Title: FLAG-MTFP1 co-immunoprecipitation from mouse liver mitochondria versus untagged control

MTFP1 (mitochondrial fission process protein 1) is an inner mitochondrial membrane protein whose loss in hepatocytes raises oxidative phosphorylation and respiration. To look for its binding partners, FLAG-tagged MTFP1 was expressed in hepatocytes from the Rosa26 locus using albumin-Cre. Mitochondria isolated from these livers were subjected to anti-FLAG immunoprecipitation and compared with the same pull-down from wild-type livers lacking the tagged protein.

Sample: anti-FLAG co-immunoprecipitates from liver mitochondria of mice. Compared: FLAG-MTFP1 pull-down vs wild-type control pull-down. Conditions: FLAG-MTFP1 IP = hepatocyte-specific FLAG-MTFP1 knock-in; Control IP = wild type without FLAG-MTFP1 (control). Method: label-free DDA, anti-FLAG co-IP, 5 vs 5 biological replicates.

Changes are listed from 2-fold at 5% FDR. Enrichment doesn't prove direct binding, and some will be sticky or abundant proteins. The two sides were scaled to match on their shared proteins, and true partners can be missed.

Of 553 proteins tested, 4 were enriched.

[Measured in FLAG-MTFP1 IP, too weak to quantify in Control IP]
{"Gene name": "Mtfp1", "Accession": "Q9CRB8", "Protein": "Mitochondrial fission process protein 1", "Replicates detected": "5/5"}
{"Gene name": "Cdk5rap3", "Accession": "Q99LM2", "Protein": "CDK5 regulatory subunit-associated protein 3", "Replicates detected": "5/5"}
{"Gene name": "Caprin1", "Accession": "Q60865", "Protein": "Caprin-1", "Replicates detected": "4/5"}
{"Gene name": "D8Ertd738e", "Accession": "Q8R1F0", "Protein": "Leydig cell tumor 10 kDa protein homolog", "Replicates detected": "4/5"}

MTFP1 itself, the bait, was detected only in the tagged pull-downs, which confirms that the capture worked. Other proteins that passed the test, CDK5RAP3, Caprin-1 and the Leydig cell tumor 10 kDa protein homolog, are not typical inner membrane proteins. They may be carried over from other compartments in the mitochondrial preparation rather than being direct partners.